Drosophila melanogaster Spn42Da Serpin 4

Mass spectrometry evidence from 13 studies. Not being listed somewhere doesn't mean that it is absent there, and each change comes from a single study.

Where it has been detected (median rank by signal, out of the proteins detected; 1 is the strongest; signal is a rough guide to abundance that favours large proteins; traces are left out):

- midgut  no. 360 of 1900 (2 studies, 130 to 590)
- prepupa  no. 1200 of 6900 (1 study)
- head  no. 1700 of 5300 (3 studies, 1100 to 1900)
- S2R+ cells  no. 2200 of 4200 (1 study)
- testis  no. 3300 of 5700 (1 study)

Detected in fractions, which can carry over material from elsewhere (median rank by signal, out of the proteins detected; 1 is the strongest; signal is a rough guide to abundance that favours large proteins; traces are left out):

- L2-4 cells, membranes  no. 760 of 3900 (1 study)
- L2-4 cells, soluble nuclear extract  no. 1100 of 3800 (1 study)

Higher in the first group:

- P. entomophila infection (16 h) vs uninfected — dissected guts of adult female Drosophila melanogaster — 1.8x (n=5)
- salm knockdown vs wild type — indirect flight muscles of adult Drosophila melanogaster — 3.3x (n=2)

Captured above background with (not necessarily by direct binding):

- anti-BRP immunoprecipitation vs IgG control — immunoprecipitates from synaptosome preparations of adult Drosophila melanogaster heads — 7x (n=4)
- Golgi Mgat2-TurboID vs lacZ control without TurboID — biotinylated proteins pulled down from larval hemolymph of Drosophila melanogaster expressing a biotin ligase in the fat body — 5.9x (n=3)
- Golgi Mgat2-TurboID vs cytosolic V5-TurboID — biotinylated proteins pulled down from larval hemolymph of Drosophila melanogaster expressing a biotin ligase in the fat body — 9.1x (n=3)
- ER BirA*G3-ER vs lacZ control without TurboID — biotinylated proteins pulled down from larval hemolymph of Drosophila melanogaster expressing a biotin ligase in the fat body — 2.9x (n=3)

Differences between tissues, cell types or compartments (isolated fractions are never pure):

- jump muscle vs flight muscle — Drosophila melanogaster — 4x higher (n=2)